# Arabidopsis thaliana RUS1 Protein root UVB sensitive 1, chloroplastic

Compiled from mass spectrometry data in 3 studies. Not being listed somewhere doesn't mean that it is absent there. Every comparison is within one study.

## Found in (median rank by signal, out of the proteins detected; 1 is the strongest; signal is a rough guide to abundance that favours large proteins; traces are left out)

  seedling	no. 3500 of 5800 (1 study)
  seed	no. 5200 of 7800 (1 study)
  whole plant	no. 6200 of 10000 (1 study)